== Heat shock 70 kDa protein BIP1 (BIP1) in Arabidopsis thaliana ==

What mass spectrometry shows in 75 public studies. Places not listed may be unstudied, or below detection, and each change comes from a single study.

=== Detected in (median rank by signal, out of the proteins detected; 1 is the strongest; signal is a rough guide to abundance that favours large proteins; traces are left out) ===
- leaf epidermis (Arabidopsis thaliana with Fusarium graminearum) | rank 51 of 3600 (1 study)
- embryo | rank 62 of 1900 (1 study)
- leaf epidermis | rank 150 of 3700 (1 study)
- cultured cells | rank 170 of 3500 (3 studies, 7 to 710)
- seedling (Arabidopsis thaliana with Actinacidiphila cocklensis) | rank 160 of 2400 (1 study)
- seedling (Arabidopsis thaliana with Actinacidiphila bryophytorum) | rank 170 of 2400 (1 study)
- shoot | rank 260 of 4400 (5 studies, 140 to 1200)
- root | rank 360 of 5700 (6 studies, 95 to 1100)
- seed | rank 240 of 1400 (3 studies, 100 to 350)
- leaf | rank 330 of 2300 (12 studies, middle half 190 to 600)
- rosette | rank 390 of 2500 (5 studies, 92 to 1200)
- seedling | rank 530 of 3500 (18 studies, middle half 130 to 1300)
- mature pollen | rank 570 of 3700 (1 study)
- dry seed | rank 810 of 2800 (1 study)
- cell suspension culture | rank 1100 of 4800 (1 study)
- whole plant | rank 1200 of 4600 (5 studies, 120 to 2800)

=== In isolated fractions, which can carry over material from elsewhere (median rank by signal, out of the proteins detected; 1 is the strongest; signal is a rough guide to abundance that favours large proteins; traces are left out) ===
- inflorescence, nuclei-enriched extract | rank 27 of 3200 (1 study)
- leaf, membranes | rank 33 of 2600 (1 study)
- leaf, Golgi apparatus | rank 22 of 730 (1 study)
- seed, monosomes | rank 670 of 6300 (1 study)
- leaf, thylakoid membranes | rank 300 of 1100 (1 study)
- seed, polysomes | rank 680 of 5300 (1 study)
- leaf nuclei, nuclear extract | rank 400 of 1600 (1 study)
- shoot, thylakoids | rank 600 of 2600 (1 study)
- root, plasma membrane | rank 950 of 4800 (1 study)
- cultured cells, clathrin-coated vesicles | rank 850 of 3400 (1 study)
- hypocotyl, cytosol | rank 870 of 2900 (1 study)
- cell suspension culture, soluble fraction | rank 1400 of 6000 (1 study)

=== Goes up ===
- combined high light and chilling stress (72 h) vs control conditions, in Col-0 — rosette leaves of Arabidopsis thaliana Col-0 plants — 2.2x (n=3)
- amiNAA10 knockdown vs wild type — leaves of Arabidopsis thaliana — 1.7x (n=3)
- pNHP1 line vs wild type — leaves of 28-day-old Arabidopsis thaliana plants — 2.2x (n=3)
- pNHP2 line vs wild type — leaves of 28-day-old Arabidopsis thaliana plants — 2.1x (n=3)
- cold acclimation vs non-acclimated — apoplastic cell wall-associated proteins extracted with CaCl2 from rosettes of Arabidopsis thaliana accession Col-0 — 5.6x (n=4)
- var1-1 mutant vs wild type, under cold stress at 12 °C — whole Arabidopsis thaliana plants — 1.9x (n=3)

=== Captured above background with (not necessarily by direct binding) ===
- M1-linked tetraubiquitin pull-down vs monoubiquitin — pull-downs from leaves of four-week-old Arabidopsis thaliana plants 24 h after inoculation with Pseudomonas syringae pv. maculicola ES4326 — 2.1x (n=3)
- M1-linked tetraubiquitin pull-down vs monoubiquitin — pull-downs from leaves of four-week-old Arabidopsis thaliana plants 24 h after spraying with 0.5 mM salicylic acid — quantified only in M1 chains (n=3)
- GBPL3-TurboID-3HA pull-down vs wild-type control pull-down — streptavidin pull-downs from biotin-treated 7-day-old Arabidopsis thaliana seedlings — 5.2x (n=2)
- RPL18 pull-down vs Col-0 control — immunoprecipitates from total extracts of Arabidopsis thaliana seedlings — quantified only in RPL18 IP (n=2)
- RPL18 pull-down vs Col-0 control — immunoprecipitates from mitochondria-enriched fractions of Arabidopsis thaliana seedlings — quantified only in RPL18 IP (n=2)

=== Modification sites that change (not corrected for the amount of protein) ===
- K87 ubiquitination (K-ε-GG) (Q9LKR3): dexamethasone (10 µM, 6 h, VND7 induction) vs mock, in VND7-VP16-GR line — 10-day-old Arabidopsis thaliana seedlings — quantified only in VND7 DEX (n=4)